# accD – Acetyl-coenzyme A carboxylase carboxyl transferase subunit beta in Vibrio cholerae

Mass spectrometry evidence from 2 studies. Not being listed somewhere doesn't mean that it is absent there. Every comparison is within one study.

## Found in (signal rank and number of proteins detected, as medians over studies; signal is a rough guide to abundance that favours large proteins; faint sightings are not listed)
- cultured cells  #170 of 2200 (1 study)

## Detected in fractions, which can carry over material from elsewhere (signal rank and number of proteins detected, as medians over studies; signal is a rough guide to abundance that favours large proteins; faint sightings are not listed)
- cultured cells, membranes  #200 of 1700 (1 study)

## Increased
- luxO and hapR double knockout vs luxO knockout [Vibrio cholerae cells]: 1.3× (n=4)

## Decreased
- rpoN knockout vs wild type [Vibrio cholerae cells]: 1.5× (n=4)
- luxO knockout vs wild type [Vibrio cholerae cells]: 1.4× (n=4)